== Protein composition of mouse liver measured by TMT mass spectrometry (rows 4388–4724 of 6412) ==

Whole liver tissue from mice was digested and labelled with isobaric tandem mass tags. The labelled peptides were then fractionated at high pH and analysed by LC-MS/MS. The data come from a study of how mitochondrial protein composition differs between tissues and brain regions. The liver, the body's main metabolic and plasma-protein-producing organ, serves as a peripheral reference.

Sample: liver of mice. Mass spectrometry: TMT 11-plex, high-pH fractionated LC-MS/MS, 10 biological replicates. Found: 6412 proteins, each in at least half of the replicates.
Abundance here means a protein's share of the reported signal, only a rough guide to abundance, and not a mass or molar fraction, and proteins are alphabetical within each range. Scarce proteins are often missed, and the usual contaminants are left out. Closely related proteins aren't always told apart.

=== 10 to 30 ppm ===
gene name	description
1810009N02Rik	Uncharacterized protein
2200002D01Rik	RIKEN cDNA 2200002D01 gene
Aaas	Aladin
Aatf	Uncharacterized protein
Acbd6	Acyl-CoA-binding domain-containing protein 6
Actr5	Actin-related protein 5
Adar	Double-stranded RNA-specific adenosine deaminase
Adcy9	Adenylate cyclase type 9
Adgre5	Adhesion G protein-coupled receptor E5
Adipor2	Adiponectin receptor 2, isoform CRA_a
Ago3	Protein argonaute-3
Akr1b7	Uncharacterized protein
Ammecr1l	RIKEN cDNA E230022H04, isoform CRA_b
Ankmy2	Ankyrin repeat and MYND domain-containing protein 2
Anp32e	Acidic leucine-rich nuclear phosphoprotein 32 family member E
Ap4e1	AP-4 complex subunit epsilon-1
Apoc4	Apolipoprotein C-IV
Araf	Serine/threonine-protein kinase A-Raf
Asap1	Arf-GAP with SH3 domain, ANK repeat and PH domain-containing protein 1
Asns	Uncharacterized protein
Atad2b	ATPase family, AAA domain-containing 2B
Atg2a	Autophagy-related protein 2 homolog A
Atp8b1	Phospholipid-transporting ATPase IC
Atraid	All-trans retinoic acid-induced differentiation factor
Bag2	BAG family molecular chaperone regulator 2
Bag4	BCL2-associated athanogene 4
Bax	Uncharacterized protein
Becn1	Beclin-1
Bin3	Uncharacterized protein
Bles03	UPF0696 protein C11orf68 homolog
Bop1	Ribosome biogenesis protein BOP1
Borcs7	BLOC-1-related complex subunit 7
Brd2	Bromodomain-containing protein 2
Bst2	Bone marrow stromal antigen 2
Camk1d	Calcium/calmodulin-dependent protein kinase type 1D
Ccdc127	Coiled-coil domain-containing protein 127
Cd163	Cd163 protein
Cd5l	CD5 antigen-like
Cd68	Macrosialin
Cdc16	CDC16 cell division cycle 16 homolog (S. cerevisiae), isoform CRA_e
Cdc34	Ubiquitin-conjugating enzyme E2 R1
Cdipt	CDP-diacylglycerol--inositol 3-phosphatidyltransferase
Cdk18	Cyclin-dependent kinase 18
Cdk2	Cyclin-dependent kinase 2
Cdkal1	Threonylcarbamoyladenosine tRNA methylthiotransferase
Cdkn1b	Cyclin-dependent kinase inhibitor 1B
Ceacam1	Cell adhesion molecule CEACAM1
Celf2	CUGBP Elav-like family member 2
Cfhr2	BC026782 protein
Chtop	Chromatin target of PRMT1 protein
Cks2	Cyclin-dependent kinases regulatory subunit
Cmc2	COX assembly mitochondrial protein 2 homolog
Col6a5	Collagen alpha-5(VI) chain
Commd4	COMM domain-containing protein 4
Commd8	COMM domain containing 8
Commd9	COMM domain-containing protein 9
Coq10a	Coenzyme Q10A
Cox19	Cytochrome c oxidase assembly protein COX19
Cpd	Carboxypeptidase D
Cpne2	Copine-2
Cr1l	Complement component receptor 1-like protein
Crip1	Cysteine-rich protein 1
Csnk1g3	Casein kinase I isoform gamma-3
Cst3	Cystatin-C
Ctdsp1	CTD (Carboxy-terminal domain, RNA polymerase II, polypeptide A) small phosphatase 1
Cyba	Cytochrome b-245 light chain
Cyp2a22	Cyp2a22 protein
Cyth1	Cytohesin-1
Dbr1	Lariat debranching enzyme
Dctn5	Dynactin subunit 5
Ddhd2	Triacylglycerol hydrolase DDHD2
Ddo	D-aspartate oxidase
Ddx20	Probable ATP-dependent RNA helicase DDX20
Ddx24	ATP-dependent RNA helicase DDX24
Ddx50	DEAD (Asp-Glu-Ala-Asp) box polypeptide 50
Dguok	Deoxyguanosine kinase, mitochondrial
Dimt1	rRNA adenine N(6)-methyltransferase
Dnaaf10	Dynein axonemal assembly factor 10
Dnaja4	Uncharacterized protein
Dnajb2	DnaJ homolog subfamily B member 2
Dnajc22	DnaJ homolog subfamily C member 22
Dnajc5	Dnajc5 protein
Dohh	Deoxyhypusine hydroxylase
Dqx1	ATP-dependent RNA helicase homolog DQX1
Dusp12	Dual specificity protein phosphatase 12
Dym	Dymeclin
Emc4	ER membrane protein complex subunit 4
Engase	Cytosolic endo-beta-N-acetylglucosaminidase
Epn2	MKIAA1065 protein
Ercc3	General transcription and DNA repair factor IIH helicase/translocase subunit XPB
Eva1a	Protein eva-1 homolog A
Evi5l	Ecotropic viral integration site 5-like
Exosc3	Uncharacterized protein
Exosc5	Exosome complex component RRP46
Fam210b	Uncharacterized protein
Fcn1	Ficolin-1
Fgf1	Fibroblast growth factor 1
Fnbp1	Formin-binding protein 1
Folr2	Folate receptor beta
G0YP42	Anti-human Langerin 2G3 lambda chain
Gabarapl2	Gamma-aminobutyric acid receptor-associated protein-like 2
Get4	Golgi to ER traffic protein 4 homolog
Git1	ARF GTPase-activating protein GIT1
Glce	D-glucuronyl C5-epimerase
Gm10273	Mitochondrial import inner membrane translocase subunit TIM23
Gm42957	Predicted gene 42957
Gosr2	Golgi SNAP receptor complex member 2
Gpatch8	G patch domain-containing protein 8
Gtpbp6	Putative GTP-binding protein 6
Gucy1a1	Guanylate cyclase soluble subunit alpha-1
H2bc21	Histone H2B type 2-E
Hacd2	Very-long-chain (3R)-3-hydroxyacyl-CoA dehydratase 2
Hccs	Holocytochrome c-type synthase
Herc1	HECT and RLD domain-containing E3 ubiquitin protein ligase family member 1
Hexim1	Protein HEXIM1
Hfe	Hereditary hemochromatosis protein homolog
Hltf	Helicase-like transcription factor
Hmgb3	High mobility group box 3
Homer1	Homer protein homolog 1
Homer2	Homer protein homolog 2
Hsdl1	Inactive hydroxysteroid dehydrogenase-like protein 1
Ighg1	Ig gamma-1 chain C region, membrane-bound form
Immp1l	Mitochondrial inner membrane protease subunit 1
Ints8	Integrator complex subunit 8
Kdm2a	F-box and leucine-rich repeat protein 11
Kiaa2013	Uncharacterized protein KIAA2013
Kif3b	Kinesin-like protein
Kifbp	KIF-binding protein
Kptn	KICSTOR complex protein kaptin
Kri1	Protein KRI1 homolog
Lad1	Ladinin-1
Lemd3	Inner nuclear membrane protein Man1
Lman2l	Lectin, mannose-binding 2-like, isoform CRA_b
Lmf2	Lipase maturation factor 2
Lrat	Lecithin-retinol acyltransferase (Phosphatidylcholine-retinol-O-acyltransferase)
Lsm12	Protein LSM12
Lyrm2	LYR motif-containing protein 2
Lyrm7	LYR motif containing 7
Mak16	Protein MAK16 homolog
Map3k4	Mitogen-activated protein kinase kinase kinase 4
Map7d1	MAP7 domain-containing protein 1
Mapk8	Mitogen-activated protein kinase
Marchf6	E3 ubiquitin-protein ligase MARCHF6
Mars2	Methionine-tRNA synthetase 2 (Mitochondrial)
Mecp2	Methyl-CpG-binding protein 2
Mfap4	Microfibril-associated glycoprotein 4
Mindy3	Ubiquitin carboxyl-terminal hydrolase MINDY-3
mKIAA0024	MKIAA0024 protein
Mkln1	Muskelin
Mmgt1	ER membrane protein complex subunit 5
Mpdu1	Mannose-P-dolichol utilization defect 1
Mphosph10	U3 small nucleolar ribonucleoprotein protein MPP10
Mphosph6	M-phase phosphoprotein 6
Mphosph8	M-phase phosphoprotein 8
Mpp5	Membrane protein, palmitoylated 5 (MAGUK p55 subfamily member 5)
Mrpl30	Large ribosomal subunit protein uL30m
Mrpl55	Large ribosomal subunit protein mL55
Msh6	DNA mismatch repair protein Msh6
Mvb12a	Multivesicular body subunit 12A
Ncoa5	Nuclear receptor coactivator 5
ND1	NADH-ubiquinone oxidoreductase chain 1
Necap2	Uncharacterized protein
Neu1	Neuraminidase 1, isoform CRA_a
Niban2	Protein Niban 2
Nkiras2	NF-kappa-B inhibitor-interacting Ras-like protein 2
Nmrk1	Nicotinamide riboside kinase 1
Nr2f1	COUP transcription factor 1
Nrbp2	Nuclear receptor-binding protein 2
Nrf1	Nrf1 protein
Nsd3	Histone-lysine N-methyltransferase NSD3
Nt5c3b	7-methylguanosine phosphate-specific 5'-nucleotidase
Ntan1	Protein N-terminal asparagine amidohydrolase
Nudt9	ADP-ribose pyrophosphatase, mitochondrial
Nxt2	NTF2-related export protein 2
Pafah1b2	Platelet-activating factor acetylhydrolase IB subunit alpha2
Pafah1b3	Platelet-activating factor acetylhydrolase IB subunit alpha1
Pard6b	Partitioning defective 6 homolog beta
Pars2	Probable proline--tRNA ligase, mitochondrial
Patl1	Protein PAT1 homolog 1
Paxbp1	Uncharacterized protein
Paxx	Protein PAXX
Pcbd1	Pterin-4-alpha-carbinolamine dehydratase
Pcid2	PCI domain-containing protein 2
Pdlim7	PDZ and LIM domain protein 7
Pdpk1	Uncharacterized protein
Pfkp	ATP-dependent 6-phosphofructokinase
Pggt1b	Protein geranylgeranyltransferase type I, beta subunit
Pgm2l1	Glucose 1,6-bisphosphate synthase
Phospho2	Pyridoxal phosphate phosphatase PHOSPHO2
Pigk	GPI-anchor transamidase
Pik3ca	Phosphatidylinositol 4,5-bisphosphate 3-kinase catalytic subunit alpha isoform
Pikfyve	1-phosphatidylinositol 3-phosphate 5-kinase
Pkp4	Plakophilin-4
Pld3	5'-3' exonuclease PLD3
Plek	Uncharacterized protein
Poglut3	Protein O-glucosyltransferase 3
Polr1c	Polr1c protein
Polr2g	DNA-directed RNA polymerase II subunit RPB7
Polr2i	DNA-directed RNA polymerase II subunit RPB9
Pom121	Nuclear pore membrane protein 121
Ppie	Peptidyl-prolyl cis-trans isomerase E
Ppp1r2	Uncharacterized protein
Ppt2	Lysosomal thioesterase PPT2
Prkci	Protein kinase C
Prpf18	Pre-mRNA-splicing factor 18
Psmb10	Proteasome subunit beta type-10
Psmg2	Proteasome assembly chaperone 2
Ptma	Uncharacterized protein
Pttg1ip	Uncharacterized protein
Pus1	Pseudouridylate synthase 1 homolog
Pus7	Pseudouridylate synthase 7 homolog
Pycard	Apoptosis-associated speck-like protein containing CARD
Pygm	Glycogen phosphorylase, muscle form
Q9D8L4	Ig-like domain-containing protein
Q9D937	Uncharacterized protein C11orf98 homolog
Qsox2	Sulfhydryl oxidase 2
Qtrt1	Queuine tRNA-ribosyltransferase catalytic subunit 1
Rab11fip1	Rab11 family-interacting protein 1
Rab8b	Ras-related protein Rab-8B
Rasgrp2	RAS guanyl-releasing protein 2
Rbbp7	Uncharacterized protein
Rbm12	RNA-binding protein 12
Rcbtb2	RCC1 and BTB domain-containing protein 2
Rcc1l	RCC1-like G exchanging factor-like protein
Rhob	Rho-related GTP-binding protein RhoB
Rimoc1	RAB7A-interacting MON1-CCZ1 complex subunit 1
Rnaseh2b	Ribonuclease H2 subunit B
Rnf114	E3 ubiquitin-protein ligase RNF114
Rnf121	Uncharacterized protein
Rplp1	Large ribosomal subunit protein P1
Rps19bp1	Active regulator of SIRT1
Rps6ka3	Rps6ka3 protein
Rwdd4	RWD domain-containing protein 4
S100a4	Protein S100-A4
S100a9	S100 calcium binding protein A9 (Calgranulin B), isoform CRA_a
Scamp1	Secretory carrier-associated membrane protein
Sdhaf1	Succinate dehydrogenase assembly factor 1, mitochondrial
Sdhaf3	Succinate dehydrogenase assembly factor 3, mitochondrial
Sdhc	Succinate dehydrogenase cytochrome b560 subunit, mitochondrial
Selenot	Thioredoxin reductase-like selenoprotein T
Sema4b	Semaphorin-4B
Serinc3	Uncharacterized protein
Sgpp1	Sphingosine-1-phosphate phosphatase 1
Slc10a5	Sodium/bile acid cotransporter 5
Slc30a9	Proton-coupled zinc antiporter SLC30A9, mitochondrial
Slc39a7	Solute carrier family 39
Slc7a2	Cationic amino acid transporter 2
Smg6	Telomerase-binding protein EST1A
Smndc1	Uncharacterized protein
Smpd1	Sphingomyelin phosphodiesterase
Smurf2	E3 ubiquitin-protein ligase SMURF2
Snapin	SNARE-associated protein Snapin
Snrpc	U1 small nuclear ribonucleoprotein C
Snrpd1	Small nuclear ribonucleoprotein Sm D1
Snrpg	Small nuclear ribonucleoprotein G
Snx30	Sorting nexin-30
Snx8	Sorting nexin-8
Sod3	Superoxide dismutase
Spg11	Spatacsin
Spty2d1	Protein SPT2 homolog
Stard7	StAR-related lipid transfer protein 7, mitochondrial
Stim2	Stim2 protein
Stk10	MKIAA4026 protein
Supt4h1a	Transcription elongation factor SPT4-A
Syk	Tyrosine-protein kinase
Taf10	Transcription initiation factor TFIID subunit 10
Taok1	non-specific serine/threonine protein kinase
Tax1bp1	Tax1-binding protein 1 homolog
Tbc1d10a	TBC1 domain family member 10A
Tbck	TBC domain-containing protein kinase-like protein
Tesk2	Uncharacterized protein
Tfb2m	rRNA adenine N(6)-methyltransferase
Thnsl1	Threonine synthase-like 1
Thoc7	THO complex subunit 7 homolog
Timm29	Mitochondrial import inner membrane translocase subunit Tim29
Tk2	Thymidine kinase 2, mitochondrial
Tle1	Transducin-like enhancer protein 1
Tm9sf1	Transmembrane 9 superfamily member 1
Tmcc1	Transmembrane and coiled-coil domains protein 1
Tmem109	Voltage-gated monoatomic cation channel TMEM109
Tmem126a	Transmembrane protein 126A
Tmem177	Transmembrane protein 177
Tmem209	Transmembrane protein 209
Tmem38b	Trimeric intracellular cation channel type B
Tmem41b	Transmembrane protein 41B
Tmem97	Sigma intracellular receptor 2
Tmem9b	Uncharacterized protein
Tnfaip8l1	Tumor necrosis factor alpha-induced protein 8-like protein 1
Tom1l2	TOM1-like protein 2
Trex1	Three-prime repair exonuclease 1
Trim32	E3 ubiquitin-protein ligase TRIM32
Trim33	E3 ubiquitin-protein ligase TRIM33
Trit1	tRNA dimethylallyltransferase
Trmt5	tRNA (guanine(37)-N(1))-methyltransferase
Tsc1	Hamartin
Tsc2	Tuberin
Tsen34	tRNA-splicing endonuclease subunit Sen34
Tspan31	Tetraspanin-31
Ttc13	Tetratricopeptide repeat domain 13
Ttc7b	Tetratricopeptide repeat protein 7B
Tubg1	Tubulin gamma-1 chain
Tut1	Speckle targeted PIP5K1A-regulated poly(A) polymerase
Ubap1	Ubiquitin-associated protein 1
Ube2a	Ubiquitin-conjugating enzyme E2 A
Ube2d3	Ubiquitin-conjugating enzyme E2 D3
Ube2j1	Uncharacterized protein
Ubqln2	Ubiquilin-2
Ufm1	Ubiquitin-fold modifier 1
Uqcc1	Ubiquinol-cytochrome c reductase complex assembly factor 1
Uqcc2	Ubiquinol-cytochrome c reductase complex assembly factor 2
Uqcc3	MCG17864, isoform CRA_b
Urb1	Nucleolar pre-ribosomal-associated protein 1
Usp40	Ubiquitin carboxyl-terminal hydrolase 40
Usp45	Ubiquitin carboxyl-terminal hydrolase 45
Utp20	Small subunit processome component 20 homolog
Utp6	U3 small nucleolar RNA-associated protein 6 homolog
Uvrag	Uncharacterized protein
Vasp	Vasodilator-stimulated phosphoprotein
Vps41	Vacuolar protein sorting-associated protein 41 homolog
Vps51	Vacuolar protein sorting-associated protein 51 homolog
Wdfy2	WD repeat and FYVE domain-containing protein 2
Wdr18	WD repeat-containing protein 18
Wdr59	WD repeat-containing protein 59
Wdr75	WD repeat-containing protein 75
Wwc1	Protein KIBRA
Xpc	DNA repair protein complementing XP-C cells homolog
Xrcc4	DNA repair protein XRCC4
Yeats4	YEATS domain-containing protein 4
Yipf4	Protein YIPF4
Ypel5	Protein yippee-like 5
Ythdc1	YTH domain-containing protein 1
Zfp622	Cytoplasmic 60S subunit biogenesis factor ZNF622
Zfyve19	Abscission/NoCut checkpoint regulator
Zfyve21	Zinc finger FYVE domain-containing protein 21
Zhx1	MKIAA4149 protein
Zmynd8	Protein kinase C binding protein 1
Zyg11b	Protein zyg-11 homolog B